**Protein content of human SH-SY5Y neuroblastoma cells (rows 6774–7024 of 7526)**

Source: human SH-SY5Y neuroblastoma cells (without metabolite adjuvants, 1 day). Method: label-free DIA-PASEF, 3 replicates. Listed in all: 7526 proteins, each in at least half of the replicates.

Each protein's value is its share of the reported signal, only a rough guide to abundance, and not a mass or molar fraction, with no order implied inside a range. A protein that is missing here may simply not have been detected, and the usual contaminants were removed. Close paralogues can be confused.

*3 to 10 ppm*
ABCA2 (ATP-binding cassette sub-family A member 2); ABCC5 (ATP-binding cassette sub-family C member 5); ABCD4 (Lysosomal cobalamin transporter ABCD4); ABL1 (Tyrosine-protein kinase ABL1); AFTPH (Aftiphilin); AIF1L (Allograft inflammatory factor 1-like); ALKBH8 (tRNA (carboxymethyluridine(34)-5-O)-methyltransferase ALKBH8); AMOTL1 (Angiomotin-like protein 1); ANKRD46 (Ankyrin repeat domain-containing protein 46); ANXA3 (Annexin A3); AP4B1 (AP-4 complex subunit beta-1); AP4S1 (AP-4 complex subunit sigma-1); APPBP2 (Amyloid protein-binding protein 2); APTX (Aprataxin); AREL1 (Apoptosis-resistant E3 ubiquitin protein ligase 1); ARHGAP21 (Rho GTPase-activating protein 21); ARHGAP32 (Rho GTPase-activating protein 32); ARL13B (ADP-ribosylation factor-like protein 13B); ASTE1 (Single-strand DNA endonuclease ASTE1); ASXL2 (Putative Polycomb group protein ASXL2); ATG12 (Ubiquitin-like protein ATG12); ATP6V1G2 (V-type proton ATPase subunit G 2); ATXN1L (Ataxin-1-like).
B3GNT2 (N-acetyllactosaminide beta-1,3-N-acetylglucosaminyltransferase 2); BBS1 (BBSome complex member BBS1); BBS4 (BBSome complex member BBS4); BBS7 (BBSome complex member BBS7); BLTP2 (Bridge-like lipid transfer protein family member 2); BRF1 (Transcription factor IIIB 90 kDa subunit); BST1 (ADP-ribosyl cyclase/cyclic ADP-ribose hydrolase 2); BTBD2 (BTB/POZ domain-containing protein 2); C1GALT1C1 (C1GALT1-specific chaperone 1); C2CD2L (Phospholipid transfer protein C2CD2L); CABLES1 (CDK5 and ABL1 enzyme substrate 1); CACNB4 (Voltage-dependent L-type calcium channel subunit beta-4); CADM4 (Cell adhesion molecule 4); CADPS (Calcium-dependent secretion activator 1); CARD9 (Caspase recruitment domain-containing protein 9); CASKIN2 (Caskin-2); CASP8AP2 (CASP8-associated protein 2); CASP9 (Caspase-9); CCNA2 (Cyclin-A2); CDC25C (M-phase inducer phosphatase 3); CDKN1B (Cyclin-dependent kinase inhibitor 1B); CENATAC (Centrosomal AT-AC splicing factor); CEP135 (Centrosomal protein of 135 kDa).
CEP85 (Centrosomal protein of 85 kDa); CFAP410 (Cilia- and flagella-associated protein 410); CFAP97 (Cilia- and flagella-associated protein 97); CLK4 (Dual specificity protein kinase CLK4); CMIP (C-Maf-inducing protein); CNEP1R1 (Nuclear envelope phosphatase-regulatory subunit 1); COMMD1 (COMM domain-containing protein 1); CRISPLD1 (Cysteine-rich secretory protein LCCL domain-containing 1); CRYBG3 (Very large A-kinase anchor protein); CSGALNACT1 (Chondroitin sulfate N-acetylgalactosaminyltransferase 1); CSNK1G1 (Casein kinase I isoform gamma-1); CTNNAL1 (Alpha-catulin); CUEDC1 (CUE domain-containing protein 1); CXorf38 (Uncharacterized protein CXorf38); DCAF5 (DDB1- and CUL4-associated factor 5); DCAF6 (DDB1- and CUL4-associated factor 6); DENND1A (DENN domain-containing protein 1A); DEPDC5 (GATOR1 complex protein DEPDC5); DIXDC1 (Dixin); DNA2 (DNA replication ATP-dependent helicase/nuclease DNA2); DNMBP (Dynamin-binding protein); DOLK (Dolichol kinase); DPH7 (Diphthine methyltransferase).
DSTYK (Dual serine/threonine and tyrosine protein kinase); DZIP3 (E3 ubiquitin-protein ligase DZIP3); E2F3 (Transcription factor E2F3); EEF1AKMT2 (EEF1A lysine methyltransferase 2); EEF1AKMT4 (EEF1A lysine methyltransferase 4); EFNA5 (Ephrin-A5); EFR3B (Protein EFR3 homolog B); ELF1 (ETS-related transcription factor Elf-1); EPPK1 (Epiplakin); ERCC5 (DNA excision repair protein ERCC-5); ESPL1 (Separin); ETV3 (ETS translocation variant 3); EXT1 (Exostosin-1); FAM234B (Protein FAM234B); FBRS (Probable fibrosin-1); FBXO3 (F-box only protein 3); FBXW8 (F-box/WD repeat-containing protein 8); FEM1B (Protein fem-1 homolog B); FYCO1 (FYVE and coiled-coil domain-containing protein 1); GATAD1 (GATA zinc finger domain-containing protein 1); GBP2 (Guanylate-binding protein 2); GCH1 (GTP cyclohydrolase 1); GID8 (Glucose-induced degradation protein 8 homolog).
GJC1 (Gap junction gamma-1 protein); GKAP1 (G kinase-anchoring protein 1); GRN (Progranulin); GUCY1A1 (Guanylate cyclase soluble subunit alpha-1); HDAC5 (Histone deacetylase 5); HERC2P3 (Putative HERC2-like protein 3); HGFAC (Hepatocyte growth factor activator serine protease); HMOX1 (Heme oxygenase 1); HYI (Putative hydroxypyruvate isomerase); IFT43 (Intraflagellar transport protein 43 homolog); IFT81 (Intraflagellar transport protein 81 homolog); IL6ST (Interleukin-6 receptor subunit beta); INIP (SOSS complex subunit C); ISG15 (Ubiquitin-like protein ISG15); ITM2B (Integral membrane protein 2B); JMJD1C (Probable JmjC domain-containing histone demethylation protein 2C); KCTD2 (BTB/POZ domain-containing protein KCTD2); KDM5C (Lysine-specific demethylase 5C); KIAA1217 (Sickle tail protein homolog); KIAA1671 (Uncharacterized protein KIAA1671); KLHDC2 (Kelch domain-containing protein 2); KLHL8 (Kelch-like protein 8); LRRC42 (Leucine-rich repeat-containing protein 42).
LRRC8D (Volume-regulated anion channel subunit LRRC8D); LZTR1 (Leucine-zipper-like transcriptional regulator 1); LZTS2 (Leucine zipper putative tumor suppressor 2); MAP2K5 (Dual specificity mitogen-activated protein kinase kinase 5); MAPKAP1 (Target of rapamycin complex 2 subunit MAPKAP1); MBTPS1 (Membrane-bound transcription factor site-1 protease); MCM8 (DNA helicase MCM8); MCRIP2 (MAPK regulated corepressor interacting protein 2); METAP1D (Methionine aminopeptidase 1D, mitochondrial); MIB1 (E3 ubiquitin-protein ligase MIB1); MLLT6 (Protein AF-17); MMP15 (Matrix metalloproteinase-15); MPPED2 (Metallophosphoesterase MPPED2); MTMR3 (Phosphatidylinositol-3,5-bisphosphate 3-phosphatase MTMR3); N4BP2L2 (NEDD4-binding protein 2-like 2); NAB1 (NGFI-A-binding protein 1); NFKBIA (NF-kappa-B inhibitor alpha); NGFR (Tumor necrosis factor receptor superfamily member 16); NHLRC3 (NHL repeat-containing protein 3); NKAPD1 (Uncharacterized protein NKAPD1); NOCT (Nocturnin); NOTCH3 (Neurogenic locus notch homolog protein 3); NSUN3 (tRNA (cytosine(34)-C(5))-methyltransferase, mitochondrial).
NXT1 (NTF2-related export protein 1); OIP5 (Protein Mis18-beta); ORC1 (Origin recognition complex subunit 1); OSBPL6 (Oxysterol-binding protein-related protein 6); OTUD5 (OTU domain-containing protein 5); PAG1 (Phosphoprotein associated with glycosphingolipid-enriched microdomains 1); PARP14 (Protein mono-ADP-ribosyltransferase PARP14); PDE3A (cGMP-inhibited 3',5'-cyclic phosphodiesterase 3A); PDE5A (cGMP-specific 3',5'-cyclic phosphodiesterase); PEDS1 (Plasmanylethanolamine desaturase 1); PEX13 (Peroxisomal membrane protein PEX13); PIGA (Phosphatidylinositol N-acetylglucosaminyltransferase subunit A); PIGN (GPI ethanolamine phosphate transferase 1); PIP5K1C (Phosphatidylinositol 4-phosphate 5-kinase type-1 gamma); PLD1 (Phospholipase D1); PLEKHA2 (Pleckstrin homology domain-containing family A member 2); PLEKHA8 (Pleckstrin homology domain-containing family A member 8); PODXL2 (Podocalyxin-like protein 2); PPP2R3C (Serine/threonine-protein phosphatase 2A regulatory subunit B'' subunit gamma); PRKCD (Protein kinase C delta type); PSMC3IP (Homologous-pairing protein 2 homolog); PUS7L (Pseudouridylate synthase PUS7L); RASAL2 (Ras GTPase-activating protein nGAP).
RGP1 (RAB6A-GEF complex partner protein 2); RGPD8 (RANBP2-like and GRIP domain-containing protein 8); RIOK3 (Serine/threonine-protein kinase RIO3); RNF13 (E3 ubiquitin-protein ligase RNF13); RNF216 (E3 ubiquitin-protein ligase RNF216); RPP14 (Ribonuclease P protein subunit p14); SAPCD2 (Suppressor APC domain-containing protein 2); SCNM1 (Sodium channel modifier 1); SDCCAG8 (Serologically defined colon cancer antigen 8); SERAC1 (Protein SERAC1); SERINC3 (Serine incorporator 3); SETD1B (Histone-lysine N-methyltransferase SETD1B); SETD9 (SET domain-containing protein 9); SEZ6L (Seizure 6-like protein); SLC23A2 (Solute carrier family 23 member 2); SLC25A33 (Solute carrier family 25 member 33); SLC8A1 (Sodium/calcium exchanger 1); SLC8A3 (Sodium/calcium exchanger 3); SLC9A6 (Sodium/hydrogen exchanger 6); SLIT3 (Slit homolog 3 protein); SMIM8 (Small integral membrane protein 8); SMPD2 (Sphingomyelin phosphodiesterase 2); SMURF2 (E3 ubiquitin-protein ligase SMURF2).
SNRK (SNF-related serine/threonine-protein kinase); SNX30 (Sorting nexin-30); SPHK2 (Sphingosine kinase 2); SPINDOC (Spindlin interactor and repressor of chromatin-binding protein); SPPL2B (Signal peptide peptidase-like 2B); SPRYD3 (SPRY domain-containing protein 3); SRGAP3 (SLIT-ROBO Rho GTPase-activating protein 3); ST3GAL2 (CMP-N-acetylneuraminate-beta-galactosamide-alpha-2,3-sialyltransferase 2); ST3GAL6 (Type 2 lactosamine alpha-2,3-sialyltransferase); STMN3 (Stathmin-3); STN1 (CST complex subunit STN1); STX2 (Syntaxin-2); SUCO (SUN domain-containing ossification factor); SUFU (Suppressor of fused homolog); SUGCT (Succinyl-CoA:glutarate CoA-transferase); SZT2 (KICSTOR complex protein SZT2); TACC2 (Transforming acidic coiled-coil-containing protein 2); TDRD7 (Tudor domain-containing protein 7); TECPR1 (Tectonin beta-propeller repeat-containing protein 1); TEDC1 (Tubulin epsilon and delta complex protein 1); TENT2 (Poly(A) RNA polymerase GLD2); THUMPD2 (U6 snRNA (guanine-N(2))-methyltransferase THUMPD2); TIGD2 (Tigger transposable element-derived protein 2).
TMEM104 (Transmembrane protein 104); TMEM132A (Transmembrane protein 132A); TMEM186 (Transmembrane protein 186); TMEM63A (Mechanosensitive cation channel TMEM63A); TMEM87B (Transmembrane protein 87B); TNFRSF10B (Tumor necrosis factor receptor superfamily member 10B); TOMM40L (Mitochondrial import receptor subunit TOM40B); TOX (Thymocyte selection-associated high mobility group box protein TOX); TRAF5 (TNF receptor-associated factor 5); TRMT13 (tRNA:m(4)X modification enzyme TRM13 homolog); TRNAU1AP (tRNA selenocysteine 1-associated protein 1); TRPM7 (Transient receptor potential cation channel subfamily M member 7); TSEN15 (tRNA-splicing endonuclease subunit Sen15); TSPAN3 (Tetraspanin-3); TSPYL1 (Testis-specific Y-encoded-like protein 1); TSR3 (18S rRNA aminocarboxypropyltransferase); TTC33 (Tetratricopeptide repeat protein 33); TUB (Tubby protein homolog); UBE3B (Ubiquitin-protein ligase E3B); UBXN8 (UBX domain-containing protein 8); ULK1 (Serine/threonine-protein kinase ULK1); UNC5B (Netrin receptor UNC5B); USP30 (Ubiquitin carboxyl-terminal hydrolase 30).
USP33 (Ubiquitin carboxyl-terminal hydrolase 33); USP40 (Ubiquitin carboxyl-terminal hydrolase 40); USP54 (Ubiquitin carboxyl-terminal hydrolase 54); UTY (Histone demethylase UTY); VCAN (Versican core protein); WDR25 (WD repeat-containing protein 25); WNK3 (Serine/threonine-protein kinase WNK3); XYLB (Xylulose kinase); YAE1 (Protein YAE1 homolog); YBX2 (Y-box-binding protein 2); YOD1 (Ubiquitin thioesterase OTU1); YY1AP1 (YY1-associated protein 1); ZBTB1 (Zinc finger and BTB domain-containing protein 1); ZBTB40 (Zinc finger and BTB domain-containing protein 40); ZNF184 (Zinc finger protein 184); ZNF189 (Zinc finger protein 189); ZNF317 (Zinc finger protein 317); ZNF445 (Zinc finger protein 445); ZNF521 (Zinc finger protein 521); ZNF672 (Zinc finger protein 672); ZSCAN18 (Zinc finger and SCAN domain-containing protein 18).